# mrpl-2 – Mitochondrial Ribosomal Protein, Large, Caenorhabditis elegans

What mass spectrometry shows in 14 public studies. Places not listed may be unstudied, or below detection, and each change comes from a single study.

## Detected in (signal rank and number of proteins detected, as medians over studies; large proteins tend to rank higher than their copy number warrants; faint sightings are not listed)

- young adult; #1300 of 5200 (2 studies, 1200 to 1500)
- whole animal; #1700 of 5000 (3 studies, 1100 to 2400)
- whole body; #2000 of 5100 (3 studies, 1800 to 2100)
- whole organism; #2000 of 4100 (4 studies, 1700 to 3000)
- gonad; #1700 of 2700 (1 study)
- larva; #1900 of 3300 (1 study)